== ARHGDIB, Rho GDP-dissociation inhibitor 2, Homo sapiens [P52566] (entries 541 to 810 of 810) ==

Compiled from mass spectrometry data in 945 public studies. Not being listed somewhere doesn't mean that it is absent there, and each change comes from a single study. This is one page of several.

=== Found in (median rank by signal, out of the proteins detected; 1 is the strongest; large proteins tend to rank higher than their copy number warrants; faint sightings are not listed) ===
* dentate gyrus [#3400 of 4900 (1 study)]
* LS1034 cells [#4500 of 7900 (1 study)]
* Hep3B2.1-7 cells [#4200 of 6600 (1 study)]
* colon organoids [#4500 of 7500 (1 study)]
* H460 cells [#4200 of 6500 (1 study)]
* PSN1 cells [#4900 of 8900 (1 study)]
* embryonic stem cells [#5200 of 8900 (1 study)]
* mammary xenograft tumor (Homo sapiens with Mus musculus) [#5700 of 8100 (1 study)]
* trophectoderm-like cells [#6000 of 8600 (1 study)]
* HEK293 cells [#6800 of 11000 (1 study)]
* HCT116 cells [#7000 of 11000 (1 study)]

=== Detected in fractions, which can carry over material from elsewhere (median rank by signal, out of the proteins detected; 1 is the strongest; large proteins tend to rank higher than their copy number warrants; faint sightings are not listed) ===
* apoptotic bodies, extracellular vesicles [#14 of 2200 (1 study)]
* THP-1 cells, culture medium [#16 of 2000 (1 study)]
* PLB-985 cells, extracellular vesicles (Homo sapiens with Aspergillus fumigatus) [#16 of 1500 (1 study)]
* PLB-985 cells, extracellular vesicles [#17 of 1500 (1 study)]
* U937 cells, culture medium [#26 of 2100 (1 study)]
* neutrophils, cytosol [#22 of 980 (2 studies, 13 to 32)]
* activated naive B cells, cytoplasm [#19 of 560 (1 study)]
* MOLM-14 cells, extracellular vesicles [#45 of 2800 (1 study)]
* KE-37 cells, centrosomes [#55 of 3000 (1 study)]
* neutrophils, neutrophil extracellular traps [#28 of 640 (1 study)]
* wound fluid, peptide fraction (<30 kDa filtrate) [#33 of 840 (1 study)]
* MDS-L cells, nucleus [#71 of 2400 (1 study)]
* CD4+ T cells, extracellular vesicles [#47 of 1000 (1 study)]
* regulatory T cells, extracellular vesicles [#48 of 840 (1 study)]
* circulating angiogenic cells, culture medium [#57 of 1100 (1 study)]
* BLaER1 cells, chromatin [#120 of 4800 (1 study)]
* lung, soluble fraction [#87 of 2300 (1 study)]
* leukocyte- and platelet-rich fibrin, culture medium [#59 of 900 (1 study)]
* SU-DHL-5 cells, chromatin [#120 of 3400 (1 study)]
* THP-1 macrophages, culture medium [#72 of 1200 (3 studies, 60 to 200)]
* HL-60 cells, culture medium [#22 of 110 (1 study)]
* HL-60 cells, SMA-resistant membranes [#84 of 1400 (1 study)]
* CD8+ T cells, extracellular vesicles [#56 of 580 (1 study)]
* 3D bone model, culture medium [#110 of 2300 (1 study)]
* A3.01 cells, extracellular vesicles [#67 of 770 (1 study)]
* platelets, secretome [#110 of 1900 (1 study)]
* natural killer cells, extracellular vesicles [#69 of 700 (1 study)]
* monocyte-derived macrophages, culture medium [#80 of 930 (1 study)]
* BxPC-3 cells, culture medium [#150 of 2600 (1 study)]
* Jurkat cells, SMA-resistant membranes [#130 of 1500 (1 study)]
* Jurkat cells, extracellular vesicles [#190 of 3100 (2 studies, 31 to 340)]
* platelets, extracellular vesicles [#88 of 570 (2 studies, 84 to 93)]
* HL-60 cells, nucleus [#160 of 1600 (2 studies, 56 to 260)]
* KG-1a cells, SMA-resistant membranes [#210 of 2700 (1 study)]
* NALM-6 cells, SMA-resistant membranes [#99 of 580 (1 study)]
* T cells, extracellular vesicles [#100 of 560 (1 study)]
* MEG-01 cells, secretome [#210 of 2300 (1 study)]
* RL95-2 cells, extracellular vesicles [#170 of 1400 (1 study)]
* blood plasma, depleted of abundant proteins [#230 of 2200 (5 studies, 130 to 740)]
* OMM2.5 cells, extracellular vesicles [#200 of 1600 (1 study)]
* endothelial cells, extracellular vesicles [#160 of 1100 (1 study)]
* hemodialysis filter membrane eluate, eluate [#170 of 1000 (1 study)]
* fibroblasts, culture medium [#220 of 1700 (1 study)]
* appendix, lysosome-enriched fraction [#250 of 2100 (1 study)]
* bronchoalveolar lavage fluid, depleted of abundant proteins [#180 of 1200 (2 studies, 160 to 200)]
* MDA-MB-231 cells, cytosol [#360 of 4200 (1 study)]
* ascites, extracellular vesicles [#340 of 2900 (1 study)]
* cardiac progenitor cells, extracellular vesicles [#210 of 1100 (2 studies, 130 to 290)]
* pancreatic cancer cell lines, culture medium [#420 of 4100 (1 study)]
* placenta, culture medium [#140 of 490 (1 study)]
* CD14+ monocytes, cell surface [#150 of 500 (1 study)]
* HUVEC, culture medium [#370 of 3100 (1 study)]
* blood plasma, extracellular vesicles [#230 of 1200 (6 studies, 180 to 750)]
* H2228 cells, culture medium [#250 of 1300 (1 study)]
* pancreatic ductal adenocarcinoma cells, secretome [#380 of 3100 (1 study)]
* saliva, extracellular vesicles [#230 of 1100 (1 study)]
* umbilical vein endothelial cells, mitochondria (Homo sapiens with Acinetobacter baumannii) [#380 of 2600 (1 study)]
* MOLM-13 cells, mitochondria [#350 of 2100 (1 study)]
* bone marrow, extracellular vesicles [#250 of 950 (1 study)]
* H3255 cells, culture medium [#230 of 840 (1 study)]
* HNSCC cell lines, culture medium [#450 of 3000 (1 study)]
* MCF10A cells, extracellular vesicles [#400 of 2100 (1 study)]
* BJAB cells, cell surface [#270 of 940 (1 study)]
* HPDE cells, culture medium [#400 of 2000 (1 study)]
* MDA-MB-231 cells, sheddome supernatant [#410 of 2100 (1 study)]
* MDA-MB-231 cells, extracellular vesicles [#420 of 2000 (3 studies, 130 to 560)]
* lung, insoluble fraction [#360 of 1400 (1 study)]
* colorectal cancer cell lines, culture medium [#620 of 4100 (1 study)]
* HEK293 cells, nucleus [#340 of 1200 (1 study)]
* pancreatic cancer cell lines, cell surface [#590 of 3600 (1 study)]
* aorta, whole extract [#440 of 2000 (1 study)]
* nasal epithelial cells, mucus [#630 of 4000 (1 study)]
* C91/PL cells, virions (Homo sapiens with Human T-lymphotropic virus 1) [#490 of 2100 (1 study)]
* MM.1S cells, cell surface [#600 of 2900 (1 study)]
* MDA-MB-231 cells, culture medium [#580 of 2700 (3 studies, 530 to 600)]
* DOK cells, migrasomes [#540 of 2300 (1 study)]
* umbilical vein endothelial cells, mitochondria [#650 of 2900 (1 study)]
* bronchial epithelial cells, mucus [#890 of 4000 (1 study)]
* brain microvascular endothelial cells, extracellular vesicles [#780 of 2900 (1 study)]
* vascular smooth muscle cells, extracellular vesicles [#1100 of 3900 (1 study)]
* K562 cells, NP-40-soluble fraction [#1300 of 5400 (1 study)]
* LS1034 cells, culture medium [#1500 of 5700 (1 study)]
* HBEC34-KT cells, culture medium [#1500 of 5000 (1 study)]
* IMR-90 cells, soluble fraction [#2100 of 7100 (1 study)]

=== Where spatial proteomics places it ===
* cytosol [NCI-H1975 cells, SGBS preadipocytes, THP-1 cells, HaCaT cells, CFBE41o- cells]

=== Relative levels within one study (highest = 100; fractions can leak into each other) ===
* haematopoietic and lymphoid cancer cell lines 100, thyroid cancer cells 8, breast cancer cell lines 7, upper aerodigestive tract cancer cell lines 7, down to autonomic ganglia cancer cell lines 2
* ABC-1 cells 100, RERF-LC-KJ cells 27, PC-3 cells 9
* HBMEC/ciB cells plasma membrane 100, HBMEC/ciB cells crude membranes 91, hCMEC/D3 cells plasma membrane 34, hCMEC/D3 cells crude membranes 33
* HCC70 cells 100, HCC1187 cells 95, HCC1937 cells 83, HCC1954 cells 53, down to LCC2 cells 17
* HCC1419 cells 100, HCC1143 cells 27, SUM149PT cells 24, CAL-51 cells 23, down to MCF7 cells 9
* SUM185PE cells 100, MDA-MB-468 cells 36, HCC1937 cells 26, MDA-MB-231 cells 25, down to HCC1599 cells 12
* Kupffer cells 100, liver sinusoidal endothelial cells 14, hepatic stellate cells 2
* HT-29 cells 100, RKO cells 22, induced pluripotent stem cells 19
* embryoid bodies 100, foreskin fibroblasts 40, embryonic stem cells 23
* ECRF24 cells 100, ACHN cells 1, Caki-1 cells 1
* BV-173 cells cell surface 100, REH cells cell surface 88, SEM cells cell surface 82, BEL-1 cells cell surface 79, down to EBV B lymphoblastoid cells cell surface 24
* MDA-MB-415 cells 100, HCC1937 cells 30, T47D cells 19, MCF7 cells 1
* PL-21 cells 100, OCI-AML2 cells 69, PLB-985 cells 66, SIG-M5 cells 66, down to MM6 cells 20
* RPMI-7951 cells 100, A375 cells 55, SK-MEL-3 cells 40, G-361 cells 36, down to SH-4 cells 12
* 380 cells 100, COG-LL-355h cells 97, CCRF-HSB-2 cells 93, MHH-CALL-2 cells 88, down to RPMI-8402 cells 32
* SU.86.86 cells 100, KYSE-270 cells 9, TT cells 5
* HUVEC 100, iPSC-derived endothelial cells 36
* Jurkat cells 100, CAL-33 cells 6, SK-N-AS cells 4, HEK293T cells 2
* pelvis 100, vertebra 100, skull 40
* stromal vascular fraction 100, white adipose tissue 43, adipocytes 8
* SNU-387 cells 100, SNU-182 cells 27, PH5CH hepatocytes 26, HLE cells 7, down to Hep3B cells 1
* Jurkat cells 100, LPS141 cells 16, A431 cells 7, K562 cells 5, down to SK-MEL-2 cells 1
* H929 cells extracellular vesicles 100, MM.1S cells extracellular vesicles 29, U266 cells extracellular vesicles 1
* pancreatic cancer cell lines culture medium 100, colorectal cancer cell lines culture medium 99, cancer-associated fibroblasts culture medium 58, lung cancer cell lines culture medium 38
* HPAC cells 100, SW1990 cells 57, Panc 10.05 cells 17
* PH5CH-LTm cells 100, PH5CM-LTb1 cells 88, SNU-387 cells 66, SNU-182 cells 18, down to Hep3B cells 1
* ES-2 cells 100, CaOV3 cells 8, NIH:OVCAR-3 cells 8
* red blood cells 100, reticulocytes 49, bone marrow reticulocytes 21
* gastric tumor tissue immune cells 100, gastric tumor stroma 18, gastric tumor tissue 7
* MOLM-16 cells 100, NOMO-1 cells 99, K562 cells 13
* MDA-MB-231 cells 100, MCF10A cells 40, BT-549 cells 1
* fractions of aorta: whole extract 100, anion exchange late peak 57, heparin cation exchange peak 43
* fractions of MDA-MB-231 cells: large extracellular vesicles 100, blebbisomes 66, motile vesicles 58, small extracellular vesicles 29

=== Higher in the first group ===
* dBET6-resistant vs parental, in human A1847 ovarian cancer cells: 2.7× (n=4)
* thalidomide-degrader-resistant vs parental, in human A1847 ovarian cancer cells: 2.7× (n=4)
* gemcitabine (20 nM, 24 h) vs untreated, in human A375 melanoma cells: 2.2× (n=3)
* BRAF-inhibitor-resistant A375R vs parental A375, both DMSO-treated, in BRAF-inhibitor-resistant human A375R melanoma cells selected with PLX4032 vs human A375 melanoma cells: 2.4× (n=4)
* gefitinib (48 h) vs untreated, both with control siRNA, in human A431 epidermoid carcinoma cells: 1.4× (n=3)
* ulcerative colitis affected area vs control, in ascending colon biopsies from pediatric patients: 2.3× (n=30)
* activated platelet-rich plasma vs platelet-poor plasma, in blood plasma fractions of elderly patients after depletion of abundant proteins: 130× (n=32)
* 7 days storage vs immediate processing, citrate tube, in large extracellular vesicles isolated from blood plasma of healthy adults: 4.2× (n=3)
* SARS-CoV-2 infection (24 h) vs mock, in human Calu-3 cells: 1.8× (n=3)
* complicated lesion vs healthy artery, in human carotid artery tissue: quantified only in Complicated lesion (n=5)
* complicated lesion vs atheromatous plaque, in human carotid artery tissue: quantified only in Complicated lesion (n=5)
* subarachnoid hemorrhage vs control, in cerebrospinal fluid from human patients: 2.5× (n=4)
* inflamed Crohn's disease vs non-IBD control, in colon mucosa from surgical resections of humans: 1.7× (n=8)
* differentiated cells vs stem cells, in differentiated epithelial cells of human colon organoids grown in vitro vs stem cells of human colon organoids grown in vitro: 2× (n=3)
* goblet cells vs stem cells, in goblet cells of human colon organoids grown in vitro vs stem cells of human colon organoids grown in vitro: 2.8× (n=3)
* colorectal adenocarcinoma vs matched benign colonic mucosa, in colorectal adenocarcinoma tissue of colorectal cancer patients vs colonic mucosa of colorectal cancer patients: 1.8× (n=15)
* cortical organoids (IDMA medium) vs undifferentiated iPSCs, in 10-week cortical organoids differentiated from human induced pluripotent stem cells vs human induced pluripotent stem cells (UCLiOO017-A-1 line): quantified only in IDMA organoid (n=3)
* Torin vs DMSO, in cultured human cells (FamC set): 1.4× (n=4)
* embryoid body differentiation vs undifferentiated stem cells, in embryoid bodies differentiated from human H9 embryonic stem cells vs human H9 embryonic stem cells: 1.7× (n=3)
* embryoid body differentiation vs undifferentiated stem cells, in embryoid bodies differentiated from human HS980 embryonic stem cells vs human HS980 embryonic stem cells: 4.3× (n=3)
* active eosinophilic esophagitis vs controls without active disease, in esophageal biopsies from people: 3.3× (n=15)
* Barrett's esophagus vs normal esophagus, in esophageal biopsies from humans: 1.8× (n=5)
* chloroquine vs untreated, in human Hap1 cells: 2.2× (n=2)
* CB039 (24 h) vs DMSO, in human HCT-116 colon cancer cells: 1.6× (n=4)
* PSTK knockout vs wild type, in human HT-1080 cells: 1.6× (n=5)
* PSTK knockout vs wild type, both treated with BSO, in human HT-1080 cells: 1.8× (n=5)
* 25 µM mitragynine (24 h) vs DMSO vehicle, in human HT-29 colorectal adenocarcinoma cells: 2.2× (n=5)
* 50 µM mitragynine (24 h) vs DMSO vehicle, in human HT-29 colorectal adenocarcinoma cells: 1.9× (n=5)
* aneurysm tissue without thrombus vs control aorta, in infrarenal abdominal aorta tissue from human adults: 2.2× (n=5)
* day 60 vs day 5 of maturation, wild type, in human iPSC-derived cardiomyocytes: 250× (n=3)
* iPSC-derived endothelial cells (day 21) vs undifferentiated iPSCs, in human iPSC-derived endothelial cells vs human induced pluripotent stem cells: quantified only in iEC (n=3)
* day 17 of differentiation vs day 0, in human induced pluripotent stem cells differentiated into keratinocytes in culture: quantified only in Day 17 (n=5)
* chronic BRAF-inhibitor resistant vs parental, both DMSO-treated, in human K029A melanoma cells: 15× (n=3)
* polyomavirus BK nephropathy vs stable graft function control, in formalin-fixed paraffin-embedded kidney transplant biopsies from patients: 7× (n=5, technical repeats)
* diabetic kidney disease vs non-diseased kidney, in formalin-fixed paraffin-embedded kidney explant tissue from humans: 1.8× (n=5)
* lymphocyte-rich hepatocellular carcinoma vs adjacent normal tissue, in formalin-fixed paraffin-embedded liver tissue from patients with hepatocellular carcinoma: 2.2× (n=13)
* severe alcohol-related hepatitis vs healthy liver, in RIPA-soluble protein fraction of human liver tissue: 2.7× (n=11)
* alcohol-related cirrhosis vs healthy liver, in RIPA-soluble protein fraction of human liver tissue: 2.4× (n=11)
* severe alcohol-related hepatitis vs healthy liver, in RIPA-insoluble protein fraction of human liver tissue: 2.4× (n=11)
* transformed M1B26 cells vs MCF10A cells, in FACS-sorted green-labelled human M1B26 cells (transformed MCF10A derivative) vs FACS-sorted red-labelled human MCF10A breast epithelial cells: 2.1× (n=5)
* FGF2 (24 h) vs control, in human MCF-7 breast cancer cells: 6.4× (n=3)
* FGF4 (24 h) vs control, in human MCF-7 breast cancer cells: 5.6× (n=3)
* tamoxifen-resistant (TAMR) vs parental, both serum-starved and unstimulated, in human MCF7 breast cancer cells: 3.2× (n=3)
* tamoxifen-resistant (TAMR) cells with 4-hydroxytamoxifen vs parental cells in normal medium, in human MCF7 breast cancer cells: 9.5× (n=3)
* MDA-MB-231 triple-negative breast cancer cells vs non-tumorigenic MCF-10A cells, in human MDA-MB-231 breast cancer cells vs human MCF-10A breast epithelial cells: 2.5× (n=9)
* radioresistant OE33R vs parental radiosensitive OE33P, in human OE33 oesophageal adenocarcinoma cells: 1.9× (n=4)
* acinar cell carcinoma vs normal, in formalin-fixed paraffin-embedded pancreas tissue from people: 2.1× (n=9)
* pancreatoblastoma vs normal, in formalin-fixed paraffin-embedded pancreas tissue from people: 1.8× (n=9)
* pancreatic ductal adenocarcinoma vs normal, in formalin-fixed paraffin-embedded pancreas tissue from people: 4.2× (n=9)
* JNJ-64619178 plus indisulam (96 h) vs DMSO, in human PSN1 pancreatic cancer cells: 1.8× (n=8)
* erythrocytes vs circulating reticulocytes, in human erythrocytes isolated from peripheral blood vs human circulating reticulocytes isolated from peripheral blood: 2.1× (n=4)
* palbociclib 6 days vs 2 days, in human RPE1 cells arrested in G1 with palbociclib: 2.8× (n=3)
* palbociclib alone (enlarged) vs palbociclib plus Torin1 for 6 days, in human RPE1 cells arrested in G1 with palbociclib: 5.2× (n=3)
* enlarged cells vs contact-inhibited cells, both in palbociclib for 6 days, in human RPE1 cells arrested in G1 with palbociclib: 3.6× (n=3)
* 0.45 um filtration vs non-processed, in stimulated whole saliva pooled from healthy adult volunteers: 5.1× (n=3)
* periodontitis vs periodontally healthy, in whole saliva of adults aged 55-64 years: 1.9× (n=15)
* 10 µM TBBPA vs DMSO (8 days), in in vitro differentiated human SGBS adipocytes: 1.6× (n=4)
* skin incision vs contralateral non-incised skin, in skin biopsies of human volunteers: 2.1× (n=21)
* 2 days after wounding vs 1 day after wounding, in full-thickness skin biopsies from leg wounds of healthy older adults: 1.6× (n=14)
* 7 days after wounding vs 1 day after wounding, in full-thickness skin biopsies from leg wounds of healthy older adults: 1.3× (n=14)
* periprosthetic joint infection vs non-infectious arthroplasty failure, in sonicate fluid from arthroplasty components removed at revision surgery from people: 3× (n=24)
* postoperative leakage vs no leakage, day 3 after surgery, in postoperative abdominal drain fluid from patients after pancreatic surgery: 1.7× (n=14)
* semantic dementia vs non-demented controls, in laser-microdissected grey matter of temporal cortex from human post-mortem brain: 2.4× (n=22)
* TNF plus cycloheximide (4 h) vs before treatment, in culture supernatant of human THP-1 cells: 3.8× (n=4)
* TNF plus cycloheximide (24 h) vs before treatment, in culture supernatant of human THP-1 cells: 2× (n=4)
* type B3 thymoma vs type A thymoma, in human thymus tissue: 2.1× (n=5)
* CKD stage 5 vs healthy controls, in urine of adult people: 4.2× (n=6)
* CKD stage 5 vs CKD stage 1, in urine of adult people: 5.4× (n=9)
* reconditioning with whole blood vs decellularized, in tissue-engineered human veins: 3.9× (n=15)

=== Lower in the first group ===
* 22Rv1 prostate cancer cells vs benign RWPE-1 cells, both in MEM, in human 22Rv1 prostate cancer cells vs human RWPE-1 benign prostate epithelial cells: quantified only in RWPE-1 MEM (n=3)
* ITM2B knockdown vs control, in migrasomes purified from human 786-O renal carcinoma cells: 1.7× (n=3)
* CR-1-31-B (10 nM, 36 h) vs DMSO, in human A375 melanoma cells: quantified only in A375 DMSO (n=4)
* adrenocortical tumour vs normal adrenal tissue, in adrenal gland tissue from children: 1.8× (n=32)
* EBV infection (2 days) vs uninfected, in primary B cells isolated from human peripheral blood and cultured: 1.6× (n=3)
* EBV infection (4 days) vs uninfected, in primary B cells isolated from human peripheral blood and cultured: 2.8× (n=3)
* EBV infection (7 days) vs uninfected, in primary B cells isolated from human peripheral blood and cultured: 3.1× (n=3)
* EBV infection (14 days) vs uninfected, in primary B cells isolated from human peripheral blood and cultured: 3.5× (n=3)
* EBV infection (28 days) vs uninfected, in primary B cells isolated from human peripheral blood and cultured: 4.2× (n=3)
* leukocyte adhesion deficiency vs healthy, in purified blood neutrophil granulocytes from humans: 1.5× (n=3)
* bone marrow (immature) reticulocytes vs circulating reticulocytes, in human bone marrow reticulocytes vs human circulating reticulocytes isolated from peripheral blood: 2.2× (n=4)
* BT-549 triple-negative breast cancer cells vs non-tumorigenic MCF-10A cells, in human BT-549 breast cancer cells vs human MCF-10A breast epithelial cells: 41× (n=9)
* 48 h after BCR stimulation vs before stimulation, in primary chronic lymphocytic leukemia B cells from peripheral blood of patients, cultured ex vivo: 1.5× (n=6)
* 96 h after BCR stimulation vs before stimulation, in primary chronic lymphocytic leukemia B cells from peripheral blood of patients, cultured ex vivo: 2.1× (n=6)
* Torin plus ATR inhibitor vs Torin alone, in cultured human cells (FamC set): 1.4× (n=4)
* STIL vs FOXJ1-negative epithelium, in laser-microdissected epithelial cells from human fallopian tube lesions and high-grade serous carcinoma: 1.6× (n=8)
* invasive carcinoma vs FOXJ1-negative epithelium, in laser-microdissected epithelial cells from human fallopian tube lesions and high-grade serous carcinoma: 1.7× (n=6)
* gefitinib-resistant HCC827/GR vs parental HCC827, in human HCC827 lung adenocarcinoma cells: 2.4× (n=3)
* day 11 vs day 7 of culture, in human hematopoietic stem cells cultured ex vivo: 4.3× (n=4)
* CTL019 CAR-T cells (3 days) vs no CAR-T cells, non-targeting control, in human JeKo-1 mantle cell lymphoma cells with CRISPR activation: 2× (n=3)
* imatinib-resistant ImR vs parental K562, both drug-free, in human K562 chronic myeloid leukemia cells and their imatinib-resistant derivative ImR: 4.2× (n=4)
* hepatocellular carcinoma vs intrahepatic cholangiocarcinoma on normal liver, in fresh-frozen tumour tissue from patients with liver or bile duct cancers: 3.5× (n=6)
* LNCaP prostate cancer cells vs benign RWPE-1 cells, both in MEM, in human LNCaP prostate cancer cells vs human RWPE-1 benign prostate epithelial cells: quantified only in RWPE-1 MEM (n=3)
* large cell neuroendocrine carcinoma vs adenocarcinoma, in early-stage non-small cell lung cancer tumours: 1.4× (n=10)
* M1 macrophages vs monocytes, in monocyte-derived myeloid cells from healthy human blood donors vs monocytes from healthy human blood donors: 2.7× (n=3)
* M2 macrophages vs monocytes, in monocyte-derived myeloid cells from healthy human blood donors vs monocytes from healthy human blood donors: 2× (n=3)
* wild-type COX4I1 cDNA vs empty vector, in mitochondria isolated from COX4I1-knockout human MOLM-13 leukemia cells: 1.4× (n=3)
* 5 uM brequinar (24 h) vs DMSO, in human PaTu-8902 pancreatic cancer cells: 1.5× (n=3)
* 500 nM brequinar (7 days) vs DMSO, in human PaTu-8902 pancreatic cancer cells: 1.6× (n=3)
* 5 uM brequinar (7 days) vs DMSO, in human PaTu-8902 pancreatic cancer cells: 1.5× (n=3)
* PC3 prostate cancer cells vs benign RWPE-1 cells, both in MEM, in human PC3 prostate cancer cells vs human RWPE-1 benign prostate epithelial cells: 14× (n=3)
* 6 months after non-surgical periodontal treatment vs before treatment, in saliva of adults with stage III grade C periodontitis: 1.6× (n=10)
* synovial sarcoma vs undifferentiated pleomorphic sarcoma, in formalin-fixed paraffin-embedded soft tissue sarcoma tumours from patients: 2.3× (n=8)
* MZ1-resistant vs parental, in human SUM159 breast cancer cells: 2.1× (n=4)
* chronic vs acute stimulation at day 6, in in vitro stimulated primary human T cells: 2.6× (n=3)
* chronic vs acute stimulation at day 8, in in vitro stimulated primary human T cells: 3× (n=3)
* M1 polarisation (IFN-γ and LPS) vs unpolarised M0, in serum-free conditioned medium from PMA-differentiated human THP-1 macrophages: 2.3× (n=3)
* PMA-differentiated M0 macrophages vs undifferentiated THP-1 monocytes, in PMA-differentiated human THP-1 macrophages vs human THP-1 cells: 2.2× (n=3)
* U266 EVs vs MM.1s EVs, in extracellular vesicles from human U266 multiple myeloma cells vs extracellular vesicles from human MM.1s multiple myeloma cells: 33× (n=3)
* TNF plus Smac mimetic plus IDN-6556 (3 h) vs untreated, in culture supernatant of human U937 cells: 1.6× (n=4)

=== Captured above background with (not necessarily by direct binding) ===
* mycBirA*-Rab11a vs mycBirA* alone, in streptavidin pull-downs from human A2780 ovarian cancer cells expressing mycBirA*: quantified only in Rab11a (n=4)
* Kv1.3-TurboID fusion pull-down vs non-TurboID control pull-down, in streptavidin pull-downs of biotinylated proteins from human Jurkat T cells: 4.8× (n=3)
* surface biotinylation pull-down vs non-biotinylated control, in KMT2A-rearranged B-cell precursor acute lymphoblastic leukemia patient-derived xenograft cells isolated from spleens of NSG mice: quantified only in Biotinylated (n=11)

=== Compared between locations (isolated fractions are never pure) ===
* primary adipocytes vs stromal vascular fraction, in Homo sapiens: 13× lower (n=7)
* heparin cation exchange peak vs protein extract, in guanidine-HCl extracts of thoracic aortic aneurysm tissue from patients: 2.4× lower (n=4)
* immune-enriched vs tumor-enriched cellular neighborhood, in archival FFPE triple-negative breast cancer tissue, laser-microdissected cellular neighborhoods: 10× higher (n=4)
* P1 subpopulation vs unfractionated bulk sEVs, in Homo sapiens cardiac progenitor cells extracellular vesicles: 2.3× higher (n=4)
* P1 vs P2 subpopulation, in small extracellular vesicles from human cardiac progenitor cell cultures, SEC-separated: 3.6× higher (n=4)
* nucleus vs cytosol, resting cells, in Homo sapiens CD4+ T cells: 9.7× lower (n=3)
* membrane/organelle fraction vs cytosol, resting cells, in Homo sapiens CD4+ T cells: 4.6× lower (n=3)
* epithelium overlying fibroblastic foci vs IPF alveoli, in laser-capture microdissected formalin-fixed lung tissue from humans: 1.7× lower (n=11)
* FOXJ1-positive vs FOXJ1-negative epithelium, in laser-microdissected epithelial cells from human fallopian tube lesions and high-grade serous carcinoma: 1.9× lower (n=25)
* foreskin fibroblasts vs HS980 embryonic stem cells, in Homo sapiens: 1.7× higher (n=3)
* tumor cell regions vs cancer-associated fibroblast regions, in Homo sapiens: 2.3× lower (n=3)
* HBMEC/ciB vs hCMEC/D3 plasma membrane, in Homo sapiens plasma membrane: 2.9× higher (n=3)
* immortalized HCMEC/D3 cells vs primary HBMVEC, in Homo sapiens: 3.9× lower (n=3)
* HepG2 cells vs PH5CH hepatocytes, in Homo sapiens: quantified only in PH5CH (n=3)
* HLE cells vs PH5CH hepatocytes, in Homo sapiens: 3.8× lower (n=3)
* HT-29 cells vs iPSCs, in Homo sapiens: 5.4× higher (n=3)
* HUVECs vs iPSCs, in Homo sapiens: quantified only in HUVEC (n=3)
* low-density vs normal-density neutrophils, both from G-CSF-treated donors, in Homo sapiens: 1.6× lower (n=6)
* blood vessels vs alveoli, in laser-microdissected formalin-fixed paraffin-embedded lung sections from people with idiopathic pulmonary fibrosis: 2.9× lower (n=3)
* MoVes vs small EVs, in extracellular vesicles from human MDA-MB-231 breast cancer cells: 1.9× higher (n=3)
* ductal organoids vs exocrine tissue, in Homo sapiens: 4.4× lower (n=2)
* stroma vs tumor epithelium, in Homo sapiens: 2.5× higher (n=15)
* skull vs pelvis, in Homo sapiens: 2.4× lower (n=15)
* skull vs vertebra, in Homo sapiens: 2.4× lower (n=15)
* synovial fluid vs blood plasma, in Homo sapiens: 5.7× higher (n=9)
* whole adipose tissue vs stromal vascular fraction, in Homo sapiens: 2.2× lower (n=7)
* white matter vs cortex in control brain, in laser-microdissected formalin-fixed post-mortem human brain tissue: 3.8× higher (n=3)

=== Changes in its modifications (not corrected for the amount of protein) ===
* K33 ubiquitination (GlyGly on lysine) (P52566): 3-IB-PP1 (5 min) vs DMSO, in human TMD8 B-cell lymphoma cells expressing analog-sensitive CSK-T266G: 2.1× lower (n=3)
* Y24 phosphorylation (P52566): 30 min anti-IgM stimulation vs unstimulated, both with DMSO solvent, in human BL-2 Burkitt lymphoma cells: 2.8× higher (n=2)